== Map7d2, MAP7 domain-containing protein 2 in Mus musculus [A2AG50] ==

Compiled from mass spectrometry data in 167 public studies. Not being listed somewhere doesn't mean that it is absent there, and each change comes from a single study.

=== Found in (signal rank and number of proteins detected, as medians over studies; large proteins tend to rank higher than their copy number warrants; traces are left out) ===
- ventral tegmental area — rank 430 of 3200 (1 study)
- thalamus — rank 730 of 8800 (1 study)
- corpus callosum — rank 560 of 5100 (2 studies, 490 to 630)
- primary neurons — rank 850 of 9200 (1 study)
- midbrain — rank 670 of 5100 (1 study)
- peripheral nerve — rank 520 of 2900 (1 study)
- dorsal root ganglion — rank 1200 of 7900 (3 studies, 340 to 1500)
- sciatic nerve — rank 1100 of 6400 (5 studies, 1100 to 2200)
- prefrontal cortex — rank 1200 of 5600 (4 studies, 820 to 1400)
- spermatocytes — rank 1400 of 7000 (1 study)
- spinal cord — rank 930 of 3300 (5 studies, 690 to 1700)
- hypothalamus — rank 1300 of 6000 (7 studies, 960 to 1900)
- hippocampal CA pyramidal cell layer — rank 1100 of 3800 (1 study)
- spermatogonia — rank 1400 of 5900 (2 studies, 530 to 2300)
- cultured hippocampal neurons — rank 1200 of 4400 (1 study)
- frontal cortex — rank 1400 of 5400 (2 studies, 420 to 2300)
- striatum — rank 1400 of 5400 (8 studies, middle half 1100 to 1700)
- dentate gyrus — rank 1300 of 4700 (1 study)
- Neuro-2a cells — rank 1700 of 6900 (3 studies, 1200 to 2700)
- cerebral cortex — rank 1600 of 5600 (12 studies, middle half 1200 to 1900)
- dentate gyrus granule cell layer — rank 1400 of 3700 (1 study)
- brainstem — rank 1600 of 5000 (2 studies, 1400 to 1800)
- olfactory bulb — rank 1700 of 5200 (2 studies, 840 to 2500)
- brain — rank 1700 of 5300 (39 studies, middle half 1200 to 2000)
- hippocampus — rank 1800 of 5000 (28 studies, middle half 1200 to 2300)
- cerebellum — rank 2100 of 5500 (9 studies, middle half 1500 to 2100)
- cortex — rank 2300 of 4200 (3 studies, 1700 to 2400)
- forebrain excitatory neurons — rank 2500 of 4700 (1 study)
- cortical neurons — rank 3100 of 6900 (3 studies, 940 to 3700)
- hippocampal neurons — rank 3200 of 7300 (2 studies)
- nucleus accumbens — rank 2800 of 5400 (1 study)
- retina — rank 2800 of 4800 (5 studies, 1700 to 4000)
- muscle — rank 2400 of 3500 (1 study)
- skin fibroblasts — rank 3100 of 5400 (1 study)
- embryonic stem cells — rank 3500 of 6100 (2 studies, 2100 to 4800)
- neuroblastoma tumor — rank 4200 of 8200 (2 studies, 3300 to 5000)
- CD4+ T cells — rank 3600 of 6100 (1 study)
- gastruloids — rank 3300 of 5000 (1 study)
- forebrain — rank 4100 of 7600 (1 study)
- testis — rank 4100 of 7200 (3 studies, 4000 to 4200)
- mini-oocytes — rank 3800 of 6000 (1 study)
- round spermatids — rank 4300 of 7000 (1 study)
- pancreatic islets — rank 4100 of 5900 (3 studies, 3200 to 4700)
- MIN6 cells — rank 5100 of 8300 (1 study)

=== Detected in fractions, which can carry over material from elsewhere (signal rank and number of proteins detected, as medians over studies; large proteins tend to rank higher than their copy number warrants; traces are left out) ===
- brain, myelin — rank 120 of 1000 (1 study)
- leptotene/zygotene spermatocytes, chromatin — rank 430 of 1700 (1 study)
- cerebral cortex, synaptoneurosomes — rank 1300 of 8600 (1 study)
- spinal cord, insoluble fraction — rank 920 of 3800 (1 study)
- brain and spinal cord, myelin — rank 1200 of 4400 (1 study)
- cerebral cortex, cytosol — rank 1700 of 8200 (1 study)
- hippocampus, cytosol — rank 1700 of 7800 (1 study)
- striatum, synaptosomes — rank 1800 of 7800 (1 study)
- cerebral cortex, synaptosomes — rank 2300 of 8100 (1 study)
- hippocampus, synaptosomes — rank 2400 of 8100 (1 study)

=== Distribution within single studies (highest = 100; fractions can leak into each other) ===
- brain 100, liver 24, kidney 20
- sciatic nerve 100, dorsal root ganglion 90, dorsal spinal cord 52

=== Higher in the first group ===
- myelin purified from brains of mice | Fa2h knockout vs wild type, at 13 months of age | 1.4× (n=3)
- brain of mice | aged vs postnatal day 25 | 2× (n=3)
- mouse CCE embryonic stem cells | Lsd1 knockout vs wild type | 1.4× (n=4)
- sorted male germ cells from mouse testis | round spermatids vs late diplotene spermatocytes | 4.5× (n=3)

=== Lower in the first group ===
- cerebellum of adult mice | insulin glargine vs vehicle, in Atm knockout | 1.8× (n=3)
- corpus callosum of mice | lysolecithin lesion at 7 dpi vs no injection | 1.6× (n=4)
- corpus callosum of mice | lysolecithin lesion at 14 dpi vs no injection | 1.6× (n=5)
- female 1.8 XX mouse embryonic stem cells | XO vs XX wild type | 1.7× (n=6)
- mouse CCE embryonic stem cells | wild-type LSD1 rescue vs Lsd1 knockout | 1.3× (n=4)
- mouse embryonic stem cell-derived gastruloids | 48 h vs 0 h | 1.6× (n=3)
- mouse embryonic stem cell-derived gastruloids | 72 h vs 0 h | 1.7× (n=3)
- oocytes isolated from mouse ovaries | postnatal day 5 vs day 2 | 1.8× (n=6)
- oocytes isolated from mouse ovaries | postnatal day 10 vs day 5 | 1.9× (n=6)
- pancreatic islets of female mice | beta-cell Vps41 knockout vs floxed control | 1.5× (n=3)
- sciatic nerve of 4-week-old female mice | spared nerve injury vs sham surgery, 14 days after | 2.2× (n=5)
- sciatic nerve of 4-week-old male mice | spared nerve injury vs sham surgery, 14 days after | 2.5× (n=6)
- sciatic nerve tissue of adult mice | low-pain neuromas vs uninjured intact nerves | 1.3× (n=6)
- sciatic nerve tissue of adult mice | high-pain neuromas vs uninjured intact nerves | 1.3× (n=6)
- sorted male germ cells from mouse testis | early diplotene vs late pachytene spermatocytes | 1.5× (n=3)

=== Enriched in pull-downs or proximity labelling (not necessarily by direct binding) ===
- streptavidin pull-downs from brainstem of adult mice | TH-Cre;Rosa26-TurboID biotinylated-protein pull-down vs wild-type without TurboID | 4.5× (n=3)
- anti-AP-2 alpha and control IgG immunoprecipitates from cerebellum of 8-week-old wild-type mice | AP-2 alpha immunoprecipitation vs control IgG immunoprecipitation | quantified only in AP-2 alpha IP (n=4)
- streptavidin pull-downs from L3-L5 dorsal root ganglia of adult mice fed biotin water | Advillin-Cre TurboID vs Cre-negative control, both given biotin water | 4.9× (n=8)
- streptavidin pull-downs from medial forebrain bundle of adult mice with APEX2 expressed in dopaminergic neurons | APEX2 labeling vs APEX2-negative control | quantified only in MFB APEX2 (n=4)
- streptavidin pull-downs of APEX2-biotinylated proteins from the substantia nigra pars compacta of adult mice with Anxa1-Cre-targeted dopamine neurons | Anxa1-Cre APEX2 pull-down vs Cre-negative control, Lrrk2 G2019S vehicle | 5.4× (n=3)
- streptavidin pull-downs from ventral midbrain of adult mice with APEX2 expressed in dopaminergic neurons | APEX2 labeling vs APEX2-negative control | quantified only in VM APEX2 (n=4)

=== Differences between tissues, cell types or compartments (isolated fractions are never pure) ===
- Mus musculus | isolated brain endothelial cells vs full brain tissue | 8.7× lower (n=4)
- Mus musculus | dorsal spinal cord vs dorsal root ganglia | 1.7× lower (n=6)
- Mus musculus | kidney vs brain | 2.8× lower (n=2)
- Mus musculus | kidney vs brain | 5.1× lower (n=2)
- Mus musculus | liver vs brain | 2.8× lower (n=2)
- Mus musculus | liver vs brain | 4.1× lower (n=2)

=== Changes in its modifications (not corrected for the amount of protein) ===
- S232 phosphorylation (A2AG50): cultured hippocampal neurons from mouse embryos (DIV21) | high KCl (56 mM, 5 min) vs low KCl (5.6 mM, 5 min) | 2× lower (n=4)
- S248 phosphorylation (A2AG50): mouse 3T3-L1 adipocytes differentiated in culture | dexamethasone vs untreated, both insulin-stimulated | 36× higher (n=4)
- S255 phosphorylation (A2AG50): cortex of 4-6 week-old mice | TrkC D240A;D242A knock-in vs wild type | 1.5× higher (n=4)
- S255 phosphorylation (A2AG50): cultured hippocampal neurons from mouse embryos (DIV21) | high KCl (56 mM, 5 min) vs low KCl (5.6 mM, 5 min) | 3.3× lower (n=4)
- S315 phosphorylation (A2AG50): cortex of 4-6 week-old mice | TrkC D240A;D242A knock-in vs wild type | 1.6× lower (n=4)
- S332 phosphorylation (A2AG50): cultured hippocampal neurons from mouse embryos (DIV21) | high KCl (56 mM, 5 min) vs low KCl (5.6 mM, 5 min) | 2.1× lower (n=4)
- S346 phosphorylation (A2AG50): cortex of 4-6 week-old mice | TrkC D240A;D242A knock-in vs wild type | 1.5× higher (n=4)
- S346 phosphorylation (A2AG50): cultured hippocampal neurons from mouse embryos (DIV21) | high KCl (56 mM, 5 min) vs low KCl (5.6 mM, 5 min) | 1.5× lower (n=4)
- S346 phosphorylation (A2AG50): hippocampus of 4-week-old mice | TrkC D240A;D242A knock-in vs wild type | 1.6× higher (n=4)
- S357 phosphorylation (A2AG50): mouse 3T3-L1 adipocytes differentiated in culture | insulin (100 nM, 10 min) vs no insulin, in dexamethasone-treated cells | 10× higher (n=4)
- S357 phosphorylation (A2AG50): cultured hippocampal neurons from mouse embryos (DIV21) | high KCl (56 mM, 5 min) vs low KCl (5.6 mM, 5 min) | 1.7× lower (n=4)
- S357 phosphorylation (A2AG50): hippocampus of adult male C57BL/6N mice | pilocarpine-induced status epilepticus vs mock treatment, both 24 h after, diazepam given to both | 1.5× lower (n=4)
- S401 phosphorylation (A2AG50): hippocampus of adult male C57BL/6N mice | pilocarpine-induced status epilepticus vs mock treatment, both 4 h after, diazepam given to both | 1.4× lower (n=4)
- S600 phosphorylation (A2AG50): mouse 3T3-L1 adipocytes differentiated in culture | dexamethasone vs untreated, both insulin-stimulated | 15× higher (n=4)
- S685 phosphorylation (A2AG50): hippocampus of adult male C57BL/6N mice | pilocarpine-induced status epilepticus vs mock treatment, both 4 h after, diazepam given to both | 1.3× lower (n=4)
- S699 phosphorylation (A2AG50): mouse 3T3-L1 adipocytes differentiated in culture | dexamethasone vs untreated, both insulin-stimulated | 39× higher (n=4)
- S699 phosphorylation (A2AG50): mouse 3T3-L1 adipocytes differentiated in culture | dexamethasone vs untreated, both unstimulated | 13× higher (n=4)
- S751 phosphorylation (A2AG50): mouse 3T3-L1 adipocytes differentiated in culture | dexamethasone vs untreated, both unstimulated | 4.9× higher (n=4)
- S751 phosphorylation (A2AG50): cultured hippocampal neurons from mouse embryos (DIV21) | high KCl (56 mM, 5 min) vs low KCl (5.6 mM, 5 min) | 2.2× lower (n=4)
- S756 phosphorylation (A2AG50): cultured hippocampal neurons from mouse embryos (DIV21) | high KCl (56 mM, 5 min) vs low KCl (5.6 mM, 5 min) | 1.7× higher (n=4)
- Y247 phosphorylation (A2AG50): mouse 3T3-L1 adipocytes differentiated in culture | dexamethasone vs untreated, both insulin-stimulated | 6.2× higher (n=4)